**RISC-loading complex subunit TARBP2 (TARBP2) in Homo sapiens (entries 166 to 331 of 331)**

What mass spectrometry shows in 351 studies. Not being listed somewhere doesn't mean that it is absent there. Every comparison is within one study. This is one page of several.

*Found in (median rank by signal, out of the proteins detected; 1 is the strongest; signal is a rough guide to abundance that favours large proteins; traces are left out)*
U2OS cells  #4700 of 8700 (3 studies, 3500 to 5100)
HEL cells  #3800 of 5500 (1 study)
A549-hACE2 cells  #4200 of 6700 (1 study)
cervical squamous cell carcinoma cells  #4100 of 6300 (1 study)
mobilized peripheral blood CD34+ cells  #4700 of 8300 (1 study)
SIG-M5 cells  #3900 of 5800 (1 study)
SW1990 cells  #4300 of 7000 (1 study)
skin organoid epidermis  #4300 of 7100 (1 study)
fibroblasts (Homo sapiens with Human betaherpesvirus 5)  #4300 of 6900 (1 study)
LPS141 cells  #4700 of 8200 (1 study)
MD55A3 cells  #4500 of 7700 (1 study)
MV4-11 cells  #4500 of 7400 (3 studies, 4400 to 5300)
MCF7 and T47D cells  #4500 of 7400 (1 study)
EA.hy926 cells  #4600 of 7900 (2 studies, 4000 to 5200)
SUM159PT cells  #4200 of 6400 (3 studies, 3800 to 5000)
A375 cells  #4300 of 6800 (7 studies, 2700 to 5600)
UT-7 cells  #4000 of 5900 (1 study)
NCI-H1975 cells  #4700 of 7900 (1 study)
SU.86.86 cells  #4700 of 7900 (1 study)
kidney tubular epithelial cells  #5000 of 9200 (1 study)
NCI-H929 cells  #4800 of 8500 (1 study)
Ewing sarcoma cells  #4500 of 7300 (1 study)
HUVEC-CS cells  #4100 of 5900 (1 study)
Mono-Mac-6 cells  #4100 of 6000 (1 study)
PANC-1 cells  #4800 of 8200 (2 studies, 4200 to 5300)
KM12C cells  #4400 of 6800 (1 study)
placenta barrier model  #4500 of 7000 (1 study)
PLB-985 cells  #4100 of 5900 (1 study)
BLM cells  #4700 of 7700 (1 study)
MM6 cells  #4100 of 5900 (1 study)
HT-29 cells  #4900 of 8300 (4 studies, 3800 to 5400)
NB4 cells  #4100 of 6000 (1 study)
Ramos cells  #4400 of 6700 (2 studies, 4300 to 4500)
MIA PaCa-2 cells  #4200 of 6100 (1 study)
KYSE-270 cells  #4900 of 8300 (1 study)
aortic endothelial cells  #5000 of 8600 (1 study)
cortical organoids  #4200 of 6100 (1 study)
gastric cancer cell lines  #4700 of 7500 (1 study)
prostate cancer cells  #5400 of 9600 (1 study)
dermal fibroblasts  #4600 of 7100 (2 studies, 3400 to 5900)
BT-474 cells  #4900 of 8000 (2 studies, 4100 to 5700)
A431 cells  #4900 of 8000 (2 studies, 4400 to 5400)
tumor  #4300 of 6200 (1 study)
KM12SM cells  #4500 of 6700 (1 study)
A549 cells (Homo sapiens with Simian adenovirus Y25 with Severe acute respiratory syndrome coronavirus 2)  #4400 of 6400 (1 study)
brain endothelial cells  #5100 of 8500 (1 study)
HMC3 cells  #5000 of 8100 (2 studies, 4900 to 5000)
blood outgrowth endothelial cells  #5000 of 8300 (1 study)
ARPE-19 cells  #5000 of 8300 (1 study)
iPSC-derived endothelial cells  #4500 of 6700 (1 study)
TEX cells  #4600 of 6800 (1 study)
GSC456 glioblastoma stem cells  #4700 of 7000 (1 study)
NB1 cells  #5100 of 8300 (2 studies, 4600 to 5700)
lung  #5600 of 9800 (2 studies, 5300 to 5900)
TIG-3 cells  #4600 of 6700 (1 study)
cholangiocytes  #5000 of 7500 (1 study)
JJN-3 cells  #5300 of 8400 (1 study)
HFFF-TERT fibroblasts (Homo sapiens with Human betaherpesvirus 5)  #5100 of 7800 (1 study)
lung endothelial cells  #5300 of 8500 (1 study)
NCI-H1568 cells  #4900 of 7200 (1 study)
mesangial cells  #4800 of 6800 (1 study)
CD34+ hematopoietic stem/progenitor cells  #4800 of 7000 (1 study)
fibroblasts  #5000 of 7300 (3 studies, 4500 to 5100)
cardiac endothelial cells  #5400 of 8400 (1 study)
ovarian tumor  #5500 of 8900 (1 study)
liver endothelial cells  #5400 of 8400 (1 study)
fibroblasts (Homo sapiens with Murine respirovirus)  #5000 of 7300 (1 study)
endothelial colony forming cells  #5400 of 8300 (1 study)
kidney endothelial cells  #5500 of 8500 (1 study)
iPSC-derived retinal pigment epithelium  #5200 of 7600 (1 study)
SW1463 cells  #5700 of 8600 (1 study)
OCI-Ly1 cells  #5500 of 7900 (1 study)
PSN1 cells  #5800 of 8900 (1 study)
SNU-C5 cells  #5500 of 8000 (1 study)
medulloblastoma  #5700 of 8200 (1 study)
medulloblastoma tumor  #5700 of 8300 (1 study)
COR-L24 cells  #5900 of 8500 (1 study)
SNU-C5 cells (Homo sapiens with Escherichia coli)  #6100 of 9100 (1 study)
colorectal tumor  #6600 of 10000 (1 study)
Merkel cell carcinoma xenograft tumor (Homo sapiens with Mus musculus)  #7400 of 11000 (1 study)

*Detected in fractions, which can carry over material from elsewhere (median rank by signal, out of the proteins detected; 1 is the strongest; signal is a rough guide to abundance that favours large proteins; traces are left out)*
HEK293 cells, polysome fractions 9-10  #400 of 2900 (1 study)
HEK293 cells, polysome fractions 11-20  #500 of 2300 (1 study)

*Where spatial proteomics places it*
nucleus  U2OS cells, NCI-H1975 cells, NCI-H2009 cells, NCI-H727 cells, liver
high-density nucleosol, including ribosome  HCC827 cells, MCF7 cells, NCI-H322 cells, U251 cells
ribosome  SGBS adipocytes, iNeurons, CFBE41o- cells

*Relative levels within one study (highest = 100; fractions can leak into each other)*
SUM185PE cells 100, MDA-MB-468 cells 55, MDA-MB-231 cells 55, BT-549 cells 55, down to HCC1599 cells 40
induced pluripotent stem cells 100, embryoid bodies 98, foreskin fibroblasts 57
TT cells 100, SU.86.86 cells 58, KYSE-270 cells 50, COR-L24 cells 38
SNU-182 cells 100, Huh7 cells 97, Hep3B cells 88, HuH-1 cells 85, down to SNU-387 cells 44
SK-MEL-2 cells 100, MCF7 cells 98, NCI-H2030 cells 78, Jurkat cells 73, down to BLM cells 46
HPAC cells 100, SW1990 cells 26, MIA PaCa-2 cells 23, AsPC-1 cells 14, down to Panc 10.05 cells 7
SNU-182 cells 100, Huh7 cells 98, PH5CM-LTb1 cells 95, Hep3B cells 88, down to SNU-387 cells 44

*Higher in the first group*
migrasomes purified from human 786-O renal carcinoma cells; ITM2B knockdown vs control: 1.7x (n=3)
primary B cells isolated from human peripheral blood and cultured; EBV infection (2 days) vs uninfected: 1.5x (n=3)
primary B cells isolated from human peripheral blood and cultured; EBV infection (4 days) vs uninfected: 1.8x (n=3)
primary B cells isolated from human peripheral blood and cultured; EBV infection (7 days) vs uninfected: 1.8x (n=3)
primary B cells isolated from human peripheral blood and cultured; EBV infection (14 days) vs uninfected: 1.8x (n=3)
primary B cells isolated from human peripheral blood and cultured; EBV infection (28 days) vs uninfected: 1.6x (n=3)
human Caco-2 cells; TNFa-mix vs untreated: 1.7x (n=6)
human Huh7 hepatoma cells; MERS-CoV infection (24 h) vs mock: 1.5x (n=3)
human induced pluripotent stem cells 201B7 vs human dermal fibroblasts HDF1388 in culture; iPSC 201B7 vs parental dermal fibroblasts: 4.1x (n=3)
human iPSC-derived (KOLF2.1J) neurons differentiated for 21 days; HSV-1 (MOI 1, 5 days) vs mock infection: 1.5x (n=3)
in vitro differentiated human SGBS adipocytes; rosiglitazone vs DMSO (4 days): 1.5x (n=4)
human WERI-RB1 retinoblastoma cells; etoposide-resistant WERI-ETOR vs parental WERI-RB1: 1.6x (n=5)

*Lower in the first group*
10-week cortical organoids differentiated from human induced pluripotent stem cells vs human induced pluripotent stem cells (UCLiOO017-A-1 line); cortical organoids (IDMA medium) vs undifferentiated iPSCs: 2.8x (n=3)
10-week cortical organoids differentiated from human induced pluripotent stem cells vs human induced pluripotent stem cells (UCLiOO017-A-1 line); cortical organoids (BrainPhys medium) vs undifferentiated iPSCs: 3x (n=3)
cultured human cells; covalent PIN1 inhibitor CL41 vs DMSO: 1.4x (n=2)
cultured human cells; covalent PIN1 inhibitor CL71 vs DMSO: 1.3x (n=2)
cultured human cells (FamB set); Torin plus ATR inhibitor vs Torin alone: 1.3x (n=4)
human EW-22 Ewing sarcoma cells with doxycycline-inducible EWSR1-FLI1 shRNA; doxycycline-induced EWSR1-FLI1 knockdown vs untreated: 1.6x (n=3)
human HT29 colorectal cancer cells; PHD2 and GSTP1 double knockout vs control: 1.7x (n=3)
H9 human embryonic stem cells differentiating into induced neurons by NGN2 induction; day 4 vs day 0 of neuronal differentiation: 1.3x (n=2)
H9 human embryonic stem cells differentiating into induced neurons by NGN2 induction; day 6 vs day 0 of neuronal differentiation: 1.4x (n=2)
H9 human embryonic stem cells differentiating into induced neurons by NGN2 induction; day 8 vs day 0 of neuronal differentiation: 1.3x (n=2)
H9 human embryonic stem cells differentiating into induced neurons by NGN2 induction; day 10 vs day 0 of neuronal differentiation: 1.3x (n=2)
H9 human embryonic stem cells differentiating into induced neurons by NGN2 induction; day 12 vs day 0 of neuronal differentiation: 1.4x (n=2)
human iPSC-derived cells carrying doxycycline-inducible NGN2, cultured feeder-free; day 14 of neuronal induction vs undifferentiated iPSCs: 1.5x (n=3)
human KOLF2.1J iPSCs differentiated into neurons in culture; day 7 of neuronal differentiation vs undifferentiated iPSCs: 1.7x (n=5)
human KOLF2.1J iPSCs differentiated into neurons in culture; day 14 of neuronal differentiation vs undifferentiated iPSCs: 1.7x (n=5)
human KOLF2.1J iPSCs differentiated into neurons in culture; day 21 of neuronal differentiation vs undifferentiated iPSCs: 1.7x (n=5)
human KOLF2.1J iPSCs differentiated into neurons in culture; day 28 of neuronal differentiation vs undifferentiated iPSCs: 2x (n=5)
human NGN3-inducible iPSC-derived neurons (NGN3m line) differentiated in culture; day 3 vs day 0 of doxycycline-induced NGN3 differentiation: 1.6x (n=3)
human NGN3-inducible iPSC-derived neurons (NGN3m line) differentiated in culture; day 5 vs day 0 of doxycycline-induced NGN3 differentiation: 2x (n=3)
human Ff-I01 iPSCs differentiated into hepatocyte-like cells in 2D culture; day 4 of differentiation vs day 0 iPSCs: 1.6x (n=2)
human Ff-I01 iPSCs differentiated into hepatocyte-like cells in 2D culture; day 7 of differentiation vs day 0 iPSCs: 2.2x (n=3)
human Ff-I01 iPSCs differentiated into hepatocyte-like cells in 2D culture; day 9 of differentiation vs day 0 iPSCs: 1.8x (n=3)
human Ff-I01 iPSCs differentiated into hepatocyte-like cells in 2D culture; day 11 of differentiation vs day 0 iPSCs: 1.9x (n=3); this study has 3 more such comparisons
human LNCaP prostate cancer cells vs human RWPE-1 benign prostate epithelial cells; LNCaP prostate cancer cells vs benign RWPE-1 cells, both in MEM: 1.5x (n=3)
human MCF-7 breast cancer cells FACS-sorted from 3D spheroids; co-culture with neural progenitor cells vs spheroids alone: 1.4x (n=4)
human MCF7 breast cancer cells; STARD7 shRNA knockdown vs control shRNA: 1.7x (n=3)
human MHH-ES-1 Ewing sarcoma cells with doxycycline-inducible EWSR1-FLI1 shRNA; doxycycline-induced EWSR1-FLI1 knockdown vs untreated: 1.9x (n=3)
hSYN1::dTomato-positive cells FACS-sorted from telencephalic organoids grown from human H9 dual reporter stem cells; day 120 vs day 40 in hSYN1::dTomato+ neurons: 2x (n=3)
human OMM2.5 uveal melanoma cells expressing Cas9 with a doxycycline-inducible CDS2 sgRNA; doxycycline-induced CDS2 knockout vs DMSO vehicle: 1.4x (n=3)
human RD embryonal rhabdomyosarcoma cells; STAU1 knockdown vs control: 1.8x (n=3)
human ReNcell neural stem cells differentiated into neurons; day 3 vs day 0 of neuronal induction, 2D culture: 1.8x (n=2)
human ReNcell neural stem cells differentiated into neurons; day 8 vs day 0 of neuronal induction, 2D culture: 1.9x (n=2)
human ReNcell neural stem cells differentiated into neurons; day 18 vs day 0 of neuronal induction, 2D culture: 1.7x (n=2)
in vitro differentiated human SGBS adipocytes; 10 µM TBBPA vs DMSO (8 days): 1.5x (n=4)
human SH-SY5Y neuroblastoma cells; FT671 vs DMSO, undifferentiated: 1.6x (n=3)
human SH-SY5Y neuroblastoma cells; differentiation for 10 days vs undifferentiated, wild type: 2.1x (n=3)
human SK-ES-1 Ewing sarcoma cells with doxycycline-inducible EWSR1-FLI1 shRNA; doxycycline-induced EWSR1-FLI1 knockdown vs untreated: 1.9x (n=3)
human U2OS cells; Bardoxolone vs DMSO: 1.5x (n=4)

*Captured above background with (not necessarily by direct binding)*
anti-FLAG pull-downs from human 293GP cells; FLAG-RSK3 pull-down vs empty FLAG vector pull-down: quantified only in FLAG-RSK3 (n=3)
anti-FLAG pull-downs from human cultured cells; FLAG-DICER pull-down vs empty vector pull-down, both with control siRNA: quantified only in DICER siCTRL (n=3)
anti-GFP pull-downs from human HEK293 cells expressing ZCCHC4-GFP vs anti-GFP pull-downs from human HEK293 cells expressing GFP; ZCCHC4-GFP pull-down vs GFP alone: quantified only in ZCCHC4-GFP (n=6)
anti-ADAR1 pull-downs from human Flp-In T-REx 293 cells vs anti-IgG pull-downs from human Flp-In T-REx 293 cells; anti-ADAR1 IP vs IgG IP: quantified only in ADAR1 IP (n=6)
GFP-Trap pull-downs from nuclear-enriched extracts of human HEK293 Flp-In T-REx cells; eGFP-FAN1 pull-down vs parental cells without GFP-FAN1: quantified only in eGFP-FAN1 bait (n=4)
immunoprecipitates from Dicer-knockout HEK293T cells stably expressing FLAG-HA-tagged human DICER; anti-HA DICER IP vs anti-MYC control IP, both mock-infected: 170x (n=3, technical repeats)
anti-HA pull-downs from human HEK293T cells; full-length HA-NS1 (PR8, S103/I106, G184) pull-down vs untransfected control: quantified only in NS1 R/SI/G (n=4)
anti-HA pull-downs from human HEK293T cells; full-length HA-NS1 (F103/M106, G184) pull-down vs untransfected control: quantified only in NS1 R/FM/G (n=4)
streptavidin pull-downs of APEX2-labelled proteins from doxycycline-induced human HEK293T cells expressing APEX2 fusion constructs; wild-type TTP-APEX2 pull-down vs GFP-APEX2 control: 2.1x (n=3)
streptavidin bead pull-downs from human ovarian cancer epithelial cell lysate; vA-202 lncRNA pull-down vs beads-only control: quantified only in vA-202 RNA (n=3)
anti-ARID1A co-immunoprecipitations from human UROtsa urothelial cells; ARID1A antibody pull-down vs IgG control: quantified only in ARID1A IP (n=3)

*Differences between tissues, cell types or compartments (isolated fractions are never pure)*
Homo sapiens; fibroblasts vs iPSCs: 1.8x lower (n=3)
Homo sapiens; foreskin fibroblasts vs H9 embryonic stem cells: 1.7x lower (n=3)
Homo sapiens; foreskin fibroblasts vs HS980 embryonic stem cells: 1.5x lower (n=3)
human HEK293T cells expressing cleavable epitope-tagged REEP5; microsomes vs cell lysate: 1.4x higher (n=3)
Homo sapiens; hiPS cells vs HEK293 cells, both carrying inducible KRAB-dCas9: 2.6x higher (n=3)
human neural stem cells; nucleus vs cytosol: 1.6x lower (n=4)
Homo sapiens; RKO cells vs iPSCs: 1.5x lower (n=3)

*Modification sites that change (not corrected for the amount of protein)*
S152 phosphorylation (Q15633): human cardiac myocytes (HCM) in culture; 10% serum (10 min) vs untreated: 2.4x lower (n=4)
S152 phosphorylation (Q15633): differentiated human SGBS adipocytes at day 12; 2 µM rosiglitazone vs solvent control: 2.2x higher (n=4)
S152 phosphorylation (Q15633): human skin-derived mast cells cultured from skin; SCF (30 min) vs untreated: 1.9x higher (n=3)
S152 phosphorylation (Q15633): human skin-derived mast cells cultured from foreskin tissue; SCF (30 min) vs untreated: 1.9x higher (n=3)
S246 phosphorylation (Q15633): human pluripotent stem cells differentiating into cerebral organoids; 8 days vs 0 min of differentiation: 1.3x higher (n=4)
S283 phosphorylation (Q15633): human BL-2 Burkitt lymphoma cells; 30 min anti-IgM stimulation vs unstimulated, both with DMSO solvent: 1.7x higher (n=2)